== LOC100192516 (60S ribosomal protein L3-1) in Zea mays [B4FBM9] ==

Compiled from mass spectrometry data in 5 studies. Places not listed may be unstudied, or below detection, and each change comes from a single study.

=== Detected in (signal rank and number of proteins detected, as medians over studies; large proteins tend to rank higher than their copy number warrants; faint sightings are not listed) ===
root (Zea mays with Herbaspirillum seropedicae) — rank 140 of 1000 (1 study)
root — rank 400 of 1000 (2 studies, 130 to 670)
leaf (Zea mays with Bipolaris maydis) — rank 370 of 680 (1 study)
leaf — rank 700 of 1500 (2 studies, 380 to 1000)

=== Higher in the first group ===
leaves of drought-sensitive popcorn inbred line L61 (Zea mays var. everta); water stress vs well-watered: 1.8-fold (n=3)

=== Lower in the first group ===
roots of popcorn inbred line L80 (low nitrogen use efficiency) at V6 stage; low nitrogen (10% N) vs high nitrogen (100% N): quantified only in L80 high N (n=3)